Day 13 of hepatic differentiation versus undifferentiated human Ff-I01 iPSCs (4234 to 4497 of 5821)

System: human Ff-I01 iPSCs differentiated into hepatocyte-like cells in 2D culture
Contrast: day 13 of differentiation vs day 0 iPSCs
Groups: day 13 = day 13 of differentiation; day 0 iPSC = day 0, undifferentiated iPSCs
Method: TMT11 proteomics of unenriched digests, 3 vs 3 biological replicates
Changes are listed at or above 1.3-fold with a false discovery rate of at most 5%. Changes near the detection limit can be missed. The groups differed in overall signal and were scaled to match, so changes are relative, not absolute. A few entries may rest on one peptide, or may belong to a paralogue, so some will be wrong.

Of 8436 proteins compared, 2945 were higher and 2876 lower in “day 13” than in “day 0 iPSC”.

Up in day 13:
MTSS2 (Protein MTSS 2): 2-fold, 3/3 agree
UBE2G2 (Ubiquitin-conjugating enzyme E2 G2): 2-fold, 3/3 agree
STOML2 (Stomatin-like protein 2, mitochondrial): 2-fold, 3/3 agree
GCDH (Glutaryl-CoA dehydrogenase, mitochondrial): 2-fold, 3/3 agree
CAMLG (Guided entry of tail-anchored proteins factor CAMLG): 2-fold, 3/3 agree
SULT2A1 (Sulfotransferase 2A1): 2-fold, 3/3 agree
LETMD1 (LETM1 domain-containing protein 1): 2-fold, 3/3 agree
AUH (Methylglutaconyl-CoA hydratase, mitochondrial): 2-fold, 3/3 agree
ZDHHC3 (Palmitoyltransferase): 1.9-fold, 2/2 agree
MYO1B (Unconventional myosin-Ib): 1.9-fold, 3/3 agree
PCBD2 (Pterin-4-alpha-carbinolamine dehydratase 2): 1.9-fold, 3/3 agree
UXS1 (UDP-glucuronic acid decarboxylase 1): 1.9-fold, 3/3 agree
ARFRP1 (ADP-ribosylation factor-related protein 1): 1.9-fold, 3/3 agree
PPDPF (Pancreatic progenitor cell differentiation and proliferation factor): 1.9-fold, 3/3 agree
PCCA (Propionyl-CoA carboxylase alpha chain, mitochondrial): 1.9-fold, 3/3 agree
SC5D (Lathosterol oxidase): 1.9-fold, 3/3 agree
SLC9A1 (Sodium/hydrogen exchanger): 1.9-fold, 3/3 agree
MYO1C (Unconventional myosin-Ic): 1.9-fold, 3/3 agree
TMEM222 (Transmembrane protein 222): 1.9-fold, 3/3 agree
RHOA (Transforming protein RhoA): 1.9-fold, 3/3 agree
EGFL7 (Epidermal growth factor-like protein 7): 1.9-fold, 3/3 agree
WDR13 (WD repeat-containing protein 13): 1.9-fold, 3/3 agree
TOMM20 (Mitochondrial import receptor subunit TOM20 homolog): 1.9-fold, 3/3 agree
REEP4 (Receptor expression-enhancing protein 4): 1.9-fold, 3/3 agree
TMED3 (Transmembrane emp24 domain-containing protein 3): 1.9-fold, 3/3 agree
UGGT1 (UDP-glucose:glycoprotein glucosyltransferase 1): 1.9-fold, 3/3 agree
TJAP1 (Tight junction-associated protein 1): 1.9-fold, 3/3 agree
ATP1B3 (Sodium/potassium-transporting ATPase subunit beta-3): 1.9-fold, 3/3 agree
TPST2 (Protein-tyrosine sulfotransferase 2): 1.9-fold, 3/3 agree
BCL7A (B-cell CLL/lymphoma 7 protein family member A): 1.9-fold, 3/3 agree
TMEM9 (Transmembrane protein 9): 1.9-fold, 3/3 agree
RAB1B (Ras-related protein Rab-1B): 1.9-fold, 3/3 agree
CS (Citrate synthase): 1.9-fold, 3/3 agree
MPST (3-mercaptopyruvate sulfurtransferase): 1.9-fold, 3/3 agree
NOP10 (H/ACA ribonucleoprotein complex subunit 3): 1.9-fold, 3/3 agree
KLHL22 (Kelch-like protein 22): 1.9-fold, 3/3 agree
MAP3K11 (Mitogen-activated protein kinase kinase kinase 11): 1.9-fold, 3/3 agree
YIPF1 (Protein YIPF): 1.9-fold, 3/3 agree
FAM3A (Protein FAM3A): 1.9-fold, 3/3 agree
NDUFA9 (NADH dehydrogenase [ubiquinone] 1 alpha subcomplex subunit 9, mitochondrial): 1.9-fold, 3/3 agree
SIRT2 (NAD-dependent protein deacetylase sirtuin-2): 1.9-fold, 3/3 agree
NDUFA7 (NADH dehydrogenase [ubiquinone] 1 alpha subcomplex subunit 7): 1.9-fold, 3/3 agree
NDUFB1 (NADH dehydrogenase [ubiquinone] 1 beta subcomplex subunit 1): 1.9-fold, 3/3 agree
LRIG3 (Leucine-rich repeats and immunoglobulin-like domains protein 3): 1.9-fold, 3/3 agree
ZDHHC5 (Palmitoyltransferase ZDHHC5): 1.9-fold, 3/3 agree
RALY (RNA-binding protein Raly): 1.9-fold, 3/3 agree
VPS13D (Intermembrane lipid transfer protein VPS13D): 1.9-fold, 3/3 agree
TMEM256-PLSCR3 (Phospholipid scramblase 3): 1.9-fold, 3/3 agree
KIAA1324L (UPF0577 protein KIAA1324-like): 1.9-fold, 3/3 agree
ATP2C1 (Calcium-transporting ATPase type 2C member 1): 1.9-fold, 3/3 agree
NEXN (Nexilin): 1.9-fold, 3/3 agree
UQCC2 (Ubiquinol-cytochrome c reductase complex assembly factor 2): 1.9-fold, 3/3 agree
GDF3 (Growth/differentiation factor 3): 1.9-fold, 3/3 agree
CLTA (Clathrin light chain A): 1.9-fold, 3/3 agree
TDG (G/T mismatch-specific thymine DNA glycosylase): 1.9-fold, 3/3 agree
ACVR2A (Activin receptor type-2A): 1.9-fold, 2/2 agree
TFB2M (Dimethyladenosine transferase 2, mitochondrial): 1.9-fold, 3/3 agree
IDH3G (Isocitrate dehydrogenase [NAD] subunit gamma, mitochondrial): 1.9-fold, 3/3 agree
GNB1 (Guanine nucleotide-binding protein G(I)/G(S)/G(T) subunit beta-1): 1.9-fold, 3/3 agree
CHCHD1 (Small ribosomal subunit protein mS37): 1.9-fold, 3/3 agree
RMDN1 (Regulator of microtubule dynamics protein 1): 1.9-fold, 3/3 agree
FOXK1 (Forkhead box protein K1): 1.9-fold, 3/3 agree
APPL2 (DCC-interacting protein 13-beta): 1.9-fold, 3/3 agree
NBAS (NBAS subunit of NRZ tethering complex): 1.9-fold, 3/3 agree
PHLDB2 (Pleckstrin homology-like domain family B member 2): 1.9-fold, 3/3 agree
RAP2C (Ras-related protein Rap-2c): 1.9-fold, 3/3 agree
ESRRG (Estrogen-related receptor gamma): 1.9-fold, 3/3 agree
ZFPM1 (Zinc finger protein ZFPM1): 1.9-fold, 3/3 agree
MYH14 (Myosin-14): 1.9-fold, 3/3 agree
AKAP17A (A-kinase anchor protein 17A): 1.9-fold, 3/3 agree
NAXD (ATP-dependent (S)-NAD(P)H-hydrate dehydratase): 1.9-fold, 3/3 agree
FCHO2 (F-BAR domain only protein 2): 1.9-fold, 3/3 agree
TPM4: 1.9-fold, 3/3 agree
PTPN1 (Tyrosine-protein phosphatase non-receptor type 1): 1.9-fold, 3/3 agree
PCCB (Propionyl-CoA carboxylase beta chain, mitochondrial): 1.9-fold, 3/3 agree
STAM2 (Signal transducing adapter molecule 2): 1.9-fold, 3/3 agree
HADHB (Trifunctional enzyme subunit beta, mitochondrial): 1.9-fold, 3/3 agree
APH1A (Gamma-secretase subunit APH-1A): 1.9-fold, 3/3 agree
COG6 (Conserved oligomeric Golgi complex subunit 6): 1.9-fold, 3/3 agree
BAIAP2L1 (BAR/IMD domain-containing adapter protein 2-like 1): 1.9-fold, 3/3 agree
GLS (Glutaminase kidney isoform, mitochondrial): 1.9-fold, 3/3 agree
SIGIRR (Single Ig IL-1-related receptor): 1.9-fold, 3/3 agree
WDR20 (WD repeat-containing protein 20): 1.9-fold, 3/3 agree
SYAP1 (Synapse-associated protein 1): 1.9-fold, 3/3 agree
TAOK2 (Serine/threonine-protein kinase TAO2): 1.9-fold, 3/3 agree
RCOR1 (REST corepressor 1): 1.9-fold, 3/3 agree
LOH12CR1 (Loss of heterozygosity 12 chromosomal region 1 protein): 1.9-fold, 3/3 agree
PHF20L1 (PHD finger protein 20-like protein 1): 1.9-fold, 3/3 agree
NDUFAF5 (NADH dehydrogenase [ubiquinone] 1 alpha subcomplex assembly factor 5): 1.9-fold, 3/3 agree
MGST3 (Microsomal glutathione S-transferase 3): 1.9-fold, 3/3 agree
INPP5F (Phosphatidylinositide phosphatase SAC2): 1.9-fold, 3/3 agree
AP5Z1 (AP-5 complex subunit zeta-1): 1.9-fold, 3/3 agree
AGPAT4 (1-acyl-sn-glycerol-3-phosphate acyltransferase delta): 1.9-fold, 3/3 agree
SCAMP3 (Secretory carrier-associated membrane protein 3): 1.9-fold, 3/3 agree
ME2 (NAD-dependent malic enzyme, mitochondrial): 1.9-fold, 3/3 agree
GAS2L1 (GAS2-like protein 1): 1.9-fold, 3/3 agree
MUL1 (Mitochondrial ubiquitin ligase activator of NFKB 1): 1.9-fold, 3/3 agree
TM7SF3 (Transmembrane 7 superfamily member 3): 1.9-fold, 2/2 agree
DLST (Dihydrolipoyllysine-residue succinyltransferase component of 2-oxoglutarate dehydrogenase complex, mitochondrial): 1.9-fold, 3/3 agree
RAB11FIP2 (Rab11 family-interacting protein 2): 1.9-fold, 3/3 agree
MOCS1 (Molybdenum cofactor biosynthesis protein 1): 1.9-fold, 3/3 agree
MVB12B (Multivesicular body subunit 12B): 1.9-fold, 3/3 agree
BLOC1S1 (Biogenesis of lysosome-related organelles complex 1 subunit 1): 1.9-fold, 3/3 agree
PMPCA (Mitochondrial-processing peptidase subunit alpha): 1.9-fold, 3/3 agree
DHRS2 (Dehydrogenase/reductase SDR family member 2, mitochondrial): 1.9-fold, 3/3 agree
WARS2 (Tryptophan--tRNA ligase, mitochondrial): 1.9-fold, 3/3 agree
SPR (Sepiapterin reductase): 1.9-fold, 3/3 agree
GRK6 (G protein-coupled receptor kinase 6): 1.9-fold, 3/3 agree
ARL1 (ADP-ribosylation factor-like protein 1): 1.9-fold, 3/3 agree
ANGPTL2 (Angiopoietin-related protein 2): 1.9-fold, 3/3 agree
ARPC3 (Actin-related protein 2/3 complex subunit 3): 1.9-fold, 3/3 agree
ORMDL3 (ORM1-like protein 3): 1.9-fold, 3/3 agree
PLSCR1 (Phospholipid scramblase 1): 1.9-fold, 3/3 agree
TIMM10B (Mitochondrial import inner membrane translocase subunit Tim10 B): 1.9-fold, 3/3 agree
PRKACA (cAMP-dependent protein kinase catalytic subunit alpha): 1.9-fold, 3/3 agree
TMEM94 (Transmembrane protein 94): 1.9-fold, 3/3 agree
MIX23 (Protein MIX23): 1.9-fold, 3/3 agree
SEPT11 (Septin-11): 1.9-fold, 3/3 agree
ZMAT3 (Zinc finger matrin-type protein 3): 1.9-fold, 3/3 agree
RABL3 (Rab-like protein 3): 1.9-fold, 3/3 agree
COG4 (Conserved oligomeric Golgi complex subunit 4): 1.9-fold, 3/3 agree
PUS10 (tRNA pseudouridine synthase Pus10): 1.9-fold, 3/3 agree
DPM3 (Dolichol-phosphate mannosyltransferase subunit 3): 1.9-fold, 3/3 agree
CCDC22 (Coiled-coil domain-containing protein 22): 1.9-fold, 3/3 agree
RCOR3 (REST corepressor 3): 1.9-fold, 3/3 agree
CMC1 (COX assembly mitochondrial protein homolog): 1.9-fold, 3/3 agree
NRCAM (Neuronal cell adhesion molecule): 1.9-fold, 3/3 agree
ZNF655 (Zinc finger protein 655): 1.9-fold, 3/3 agree
GNAI3 (Guanine nucleotide-binding protein G(i) subunit alpha-3): 1.9-fold, 3/3 agree
MRPS11 (Small ribosomal subunit protein uS11m): 1.9-fold, 3/3 agree
PLTP (Phospholipid transfer protein): 1.8-fold, 3/3 agree
DPM1 (Dolichol-phosphate mannosyltransferase subunit 1): 1.8-fold, 3/3 agree

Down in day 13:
ARAF (Serine/threonine-protein kinase A-Raf): 1.7-fold, 3/3 agree
KTI12 (Protein KTI12 homolog): 1.7-fold, 3/3 agree
RPL35 (Large ribosomal subunit protein uL29): 1.7-fold, 3/3 agree
POGK (Pogo transposable element with KRAB domain): 1.7-fold, 3/3 agree
GYG1 (Glycogenin-1): 1.7-fold, 3/3 agree
PIK3R4 (Phosphoinositide 3-kinase regulatory subunit 4): 1.7-fold, 3/3 agree
AMD1 (S-adenosylmethionine decarboxylase proenzyme): 1.7-fold, 3/3 agree
RECQL (ATP-dependent DNA helicase Q1): 1.7-fold, 3/3 agree
CALM2 (Calmodulin): 1.7-fold, 3/3 agree
RIDA (2-iminobutanoate/2-iminopropanoate deaminase): 1.7-fold, 3/3 agree
HERC2 (E3 ubiquitin-protein ligase HERC2): 1.7-fold, 3/3 agree
EPB41 (Protein 4.1): 1.7-fold, 3/3 agree
HSPA4L (Heat shock 70 kDa protein 4L): 1.7-fold, 3/3 agree
IST1 (IST1 homolog): 1.7-fold, 3/3 agree
EIF2B3 (Translation initiation factor eIF2B subunit gamma): 1.7-fold, 3/3 agree
CEP170 (Centrosomal protein of 170 kDa): 1.7-fold, 3/3 agree
RPS28 (Small ribosomal subunit protein eS28): 1.7-fold, 3/3 agree
CYB5R4 (Cytochrome b5 reductase 4): 1.7-fold, 3/3 agree
CLP1 (Polyribonucleotide 5-hydroxyl-kinase Clp1): 1.7-fold, 3/3 agree
NOLC1 (Nucleolar and coiled-body phosphoprotein 1): 1.7-fold, 3/3 agree
FAU (40S ribosomal protein S30): 1.7-fold, 3/3 agree
UPF2 (Regulator of nonsense transcripts 2): 1.7-fold, 3/3 agree
TRIM33 (E3 ubiquitin-protein ligase TRIM33): 1.7-fold, 3/3 agree
PWWP2A (PWWP domain-containing protein 2A): 1.7-fold, 3/3 agree
RPS27A (Ubiquitin-ribosomal protein eS31 fusion protein): 1.7-fold, 3/3 agree
CACNA2D1 (Voltage-dependent calcium channel subunit alpha-2/delta-1): 1.7-fold, 3/3 agree
ECHDC3 (Enoyl-CoA hydratase domain-containing protein 3, mitochondrial): 1.7-fold, 3/3 agree
PGD (6-phosphogluconate dehydrogenase, decarboxylating): 1.7-fold, 3/3 agree
NUP155 (Nuclear pore complex protein Nup155): 1.7-fold, 3/3 agree
TP53RK (EKC/KEOPS complex subunit TP53RK): 1.7-fold, 3/3 agree
PPP1CC (Serine/threonine-protein phosphatase): 1.7-fold, 3/3 agree
STRBP (Spermatid perinuclear RNA-binding protein): 1.7-fold, 3/3 agree
LUC7L3 (Luc7-like protein 3): 1.7-fold, 3/3 agree
DYNC1LI1 (Cytoplasmic dynein 1 light intermediate chain 1): 1.7-fold, 3/3 agree
NUDT21 (Cleavage and polyadenylation specificity factor subunit 5): 1.7-fold, 3/3 agree
TRIP6 (Thyroid receptor-interacting protein 6): 1.7-fold, 3/3 agree
GTF3C4 (General transcription factor 3C polypeptide 4): 1.7-fold, 3/3 agree
CACUL1 (CDK2-associated and cullin domain-containing protein 1): 1.7-fold, 3/3 agree
SHISA2 (Protein shisa-2 homolog): 1.7-fold, 3/3 agree
ACTR1A (Alpha-centractin): 1.7-fold, 3/3 agree
PRR5-ARHGAP8 (Rho GTPase-activating protein 8): 1.7-fold, 3/3 agree
WASHC5 (WASH complex subunit 5): 1.7-fold, 3/3 agree
MSN (Moesin): 1.7-fold, 3/3 agree
DPF2 (Zinc finger protein ubi-d4): 1.7-fold, 3/3 agree
CBFB (Core-binding factor subunit beta): 1.7-fold, 3/3 agree
UNC45A (Protein unc-45 homolog A): 1.7-fold, 3/3 agree
VAC14 (Protein VAC14 homolog): 1.7-fold, 3/3 agree
SMC3 (Structural maintenance of chromosomes protein 3): 1.7-fold, 3/3 agree
DSTN (Destrin): 1.7-fold, 3/3 agree
CPSF3 (Cleavage and polyadenylation specificity factor subunit 3): 1.7-fold, 3/3 agree
SRGAP2 (SLIT-ROBO Rho GTPase-activating protein 2): 1.7-fold, 3/3 agree
AK6 (Adenylate kinase isoenzyme 6): 1.7-fold, 3/3 agree
RGL2 (Ral guanine nucleotide dissociation stimulator-like 2): 1.7-fold, 3/3 agree
EIF4G3 (Eukaryotic translation initiation factor 4 gamma 3): 1.7-fold, 3/3 agree
USP34 (Ubiquitin carboxyl-terminal hydrolase 34): 1.7-fold, 3/3 agree
CHD8 (Chromodomain-helicase-DNA-binding protein 8): 1.7-fold, 3/3 agree
BTBD2 (BTB/POZ domain-containing protein 2): 1.7-fold, 3/3 agree
AGO2 (Protein argonaute-2): 1.7-fold, 3/3 agree
RNF214 (RING finger protein 214): 1.7-fold, 3/3 agree
TAF7 (Transcription initiation factor TFIID subunit 7): 1.7-fold, 3/3 agree
ESF1 (ESF1 homolog): 1.7-fold, 3/3 agree
WDR89 (WD repeat-containing protein 89): 1.7-fold, 3/3 agree
TCEAL5 (Transcription elongation factor A protein-like 5): 1.7-fold, 3/3 agree
AIRIM (AFG2-interacting ribosome maturation factor): 1.7-fold, 3/3 agree
NUP93 (Nuclear pore complex protein Nup93): 1.7-fold, 3/3 agree
SLC25A21 (Mitochondrial 2-oxodicarboxylate carrier): 1.7-fold, 3/3 agree
ZMYND8 (MYND-type zinc finger-containing chromatin reader ZMYND8): 1.7-fold, 3/3 agree
PTRHD1 (Putative peptidyl-tRNA hydrolase PTRHD1): 1.7-fold, 3/3 agree
RTN4IP1 (NAD(P)H oxidoreductase RTN4IP1, mitochondrial): 1.7-fold, 3/3 agree
ANAPC10 (Anaphase-promoting complex subunit 10): 1.7-fold, 3/3 agree
ALDH9A1 (4-trimethylaminobutyraldehyde dehydrogenase): 1.7-fold, 3/3 agree
CKAP5 (Cytoskeleton-associated protein 5): 1.7-fold, 3/3 agree
PSMD7 (26S proteasome non-ATPase regulatory subunit 7): 1.7-fold, 3/3 agree
NR6A1 (Nuclear receptor subfamily 6 group A member 1): 1.7-fold, 3/3 agree
ARHGEF40 (Rho guanine nucleotide exchange factor 40): 1.7-fold, 3/3 agree
PAPSS2 (Bifunctional 3-phosphoadenosine 5-phosphosulfate synthase 2): 1.7-fold, 3/3 agree
RIMOC1 (RAB7A-interacting MON1-CCZ1 complex subunit 1): 1.7-fold, 3/3 agree
RAP1GAP2 (Rap1 GTPase-activating protein 2): 1.7-fold, 3/3 agree
LIN37 (Protein lin-37 homolog): 1.7-fold, 3/3 agree
CAP2 (Adenylyl cyclase-associated protein 2): 1.7-fold, 3/3 agree
NTAQ1 (Protein N-terminal glutamine amidohydrolase): 1.7-fold, 3/3 agree
LSM5 (U6 snRNA-associated Sm-like protein LSm5): 1.7-fold, 3/3 agree
PSMC1 (26S proteasome regulatory subunit 4): 1.7-fold, 3/3 agree
TWF2 (Twinfilin-2): 1.7-fold, 3/3 agree
LSM7 (U6 snRNA-associated Sm-like protein LSm7): 1.7-fold, 3/3 agree
KARS1 (Lysine--tRNA ligase): 1.7-fold, 3/3 agree
PRKD1 (Serine/threonine-protein kinase): 1.7-fold, 3/3 agree
HDHD1 (Pseudouridine-5-phosphatase): 1.7-fold, 3/3 agree
ARHGAP12 (Rho GTPase-activating protein 12): 1.7-fold, 3/3 agree
TAB2 (TGF-beta-activated kinase 1 and MAP3K7-binding protein 2): 1.7-fold, 3/3 agree
USP10 (Ubiquitin carboxyl-terminal hydrolase 10): 1.7-fold, 3/3 agree
CNOT4 (CCR4-NOT transcription complex subunit 4): 1.7-fold, 3/3 agree
MED20 (Mediator of RNA polymerase II transcription subunit 20): 1.6-fold, 3/3 agree
NPM1 (Nucleophosmin): 1.6-fold, 3/3 agree
PSMD4 (26S proteasome non-ATPase regulatory subunit 4): 1.6-fold, 3/3 agree
RAB3C (Ras-related protein Rab-3C): 1.6-fold, 3/3 agree
SRSF2 (Serine/arginine-rich splicing factor 2): 1.6-fold, 3/3 agree
GRK2 (Beta-adrenergic receptor kinase 1): 1.6-fold, 3/3 agree
GPHN (Gephyrin): 1.6-fold, 3/3 agree
NVL (Nuclear valosin-containing protein-like): 1.6-fold, 3/3 agree
EIF4G2 (Eukaryotic translation initiation factor 4 gamma 2): 1.6-fold, 3/3 agree
BCL10 (B-cell lymphoma/leukemia 10): 1.6-fold, 3/3 agree
ZFAND3 (AN1-type zinc finger protein 3): 1.6-fold, 3/3 agree
YEATS4 (YEATS domain-containing protein 4): 1.6-fold, 3/3 agree
POLR3K (DNA-directed RNA polymerase III subunit RPC10): 1.6-fold, 3/3 agree
PPP2R5C (Serine/threonine-protein phosphatase 2A 56 kDa regulatory subunit gamma isoform): 1.6-fold, 3/3 agree
PSMC2 (26S proteasome regulatory subunit 7): 1.6-fold, 3/3 agree
SUDS3 (Sin3 histone deacetylase corepressor complex component SDS3): 1.6-fold, 3/3 agree
MARCKSL1 (MARCKS-related protein): 1.6-fold, 3/3 agree
KDM4A (Lysine-specific demethylase 4A): 1.6-fold, 3/3 agree
USP8 (Ubiquitin carboxyl-terminal hydrolase 8): 1.6-fold, 3/3 agree
POLR2L (DNA-directed RNA polymerases I, II, and III subunit RPABC5): 1.6-fold, 3/3 agree
ARHGDIA (Rho GDP-dissociation inhibitor 1): 1.6-fold, 3/3 agree
MORF4L1 (Mortality factor 4-like protein 1): 1.6-fold, 3/3 agree
TTC9C (Tetratricopeptide repeat protein 9C): 1.6-fold, 3/3 agree
GLA (Alpha-galactosidase A): 1.6-fold, 3/3 agree
IKBKG (NF-kappa-B essential modulator): 1.6-fold, 3/3 agree
MED29 (Mediator of RNA polymerase II transcription subunit 29): 1.6-fold, 3/3 agree
TTL (Tubulin--tyrosine ligase): 1.6-fold, 3/3 agree
IFT74 (Intraflagellar transport protein 74 homolog): 1.6-fold, 3/3 agree
PSMB5 (Proteasome subunit beta type-5): 1.6-fold, 3/3 agree
UPF3B (Regulator of nonsense transcripts 3B): 1.6-fold, 3/3 agree
BRCC3 (Lys-63-specific deubiquitinase BRCC36): 1.6-fold, 3/3 agree
CNOT11 (CCR4-NOT transcription complex subunit 11): 1.6-fold, 3/3 agree
DNAJC8 (DnaJ homolog subfamily C member 8): 1.6-fold, 3/3 agree
MAD2L1BP (MAD2L1-binding protein): 1.6-fold, 2/2 agree
FGD1 (FYVE, RhoGEF and PH domain-containing protein 1): 1.6-fold, 3/3 agree
HPSE (Heparanase): 1.6-fold, 3/3 agree
YKT6 (Synaptobrevin homolog YKT6): 1.6-fold, 3/3 agree
CNOT7 (CCR4-NOT transcription complex subunit 7): 1.6-fold, 3/3 agree
MAP7D3 (MAP7 domain-containing protein 3): 1.6-fold, 3/3 agree
RPL23A (Large ribosomal subunit protein uL23): 1.6-fold, 3/3 agree